# Runx3, Runt-related transcription factor 3 in Mus musculus

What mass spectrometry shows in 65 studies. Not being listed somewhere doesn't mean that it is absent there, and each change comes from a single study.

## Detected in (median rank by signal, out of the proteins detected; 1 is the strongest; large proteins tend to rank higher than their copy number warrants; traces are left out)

- natural killer cells | rank 830 of 4600 (1 study)
- CD8+ T cells | rank 1200 of 6500 (14 studies, middle half 940 to 1500)
- cytotoxic T cells | rank 1200 of 6600 (5 studies, 990 to 1500)
- activated splenocytes | rank 1100 of 5000 (1 study)
- naive CD8+ T cells | rank 1300 of 4700 (2 studies, 1100 to 1500)
- induced regulatory T cells | rank 1100 of 3800 (1 study)
- spleen T cells | rank 1200 of 3300 (1 study)
- T cells | rank 1800 of 6800 (2 studies, 1200 to 2500)
- γδT17 cells | rank 2000 of 6100 (1 study)
- activated T cells | rank 1200 of 2300 (1 study)
- mast cells | rank 2100 of 6600 (1 study)
- lymph node T cells | rank 2200 of 7000 (1 study)
- Ba/F3 cells | rank 1900 of 4900 (1 study)
- hematopoietic progenitor cells | rank 2300 of 6600 (1 study)
- CD4+ T cells | rank 2500 of 7100 (7 studies, 1900 to 4600)
- thymus | rank 2800 of 8000 (1 study)
- Th17 cells | rank 2300 of 4600 (2 studies, 2100 to 2500)
- T-cell blasts | rank 2300 of 4100 (1 study)
- bone marrow-derived dendritic cells | rank 2100 of 3200 (1 study)
- naive CD4+ T cells | rank 2400 of 3800 (1 study)
- spinal cord macrophages | rank 3600 of 8400 (1 study)
- spleen | rank 3600 of 8200 (4 studies, 2400 to 4800)
- embryonic fibroblasts | rank 3500 of 6700 (4 studies, 3000 to 5100)
- MutuDC cells | rank 3400 of 6400 (1 study)
- activated B cells | rank 3800 of 7800 (2 studies, 2800 to 4800)
- B cells | rank 3600 of 6800 (2 studies, 3500 to 3700)
- blood myeloid cells | rank 3400 of 6000 (1 study)
- Th2 cells | rank 3800 of 7200 (2 studies, 3600 to 4000)
- marginal zone B cells | rank 3300 of 4900 (1 study)
- splenic marginal zone B cells | rank 3300 of 4900 (1 study)

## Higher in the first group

- anti-IgM + anti-CD40 (40 h) vs naive — B cells purified from lymph nodes of adult C57BL/6 mice — 1.8× (n=3)
- 4 weeks vs 1 week of age — spleen of C57BL/6J mice — 2.2× (n=10)

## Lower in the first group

- quizartinib (24 h) vs untreated — mouse Ba/F3 cells expressing FLT3-ITD with the insertion in the juxtamembrane domain — 1.6× (n=4)
- CD3/CD28 stimulation for 48 h vs not stimulated, Foxk1 knockout — CD8+ T cells from wild-type mice — 2.1× (n=4)
- IgE and IL-4 vs untreated — cultured primary mouse mast cells — 1.5× (n=4)
- cold (5 °C) vs thermoneutral (30 °C), 3 weeks — subcutaneous white adipose tissue of male C57BL/6J mice — quantified only in sWAT thermoneutral (n=5)

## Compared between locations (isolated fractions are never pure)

- pDC vs cDC1 — Mus musculus — 2× lower (n=4)
- pDC vs cDC2 — Mus musculus — 3.3× lower (n=4)
- exosomes vs parental cell lysate — Mus musculus T-cell blasts — 4.2× lower (n=3)
- CD8+ vs CD4+ T-cell blast lysate — Mus musculus T-cell blasts — 3.1× higher (n=3)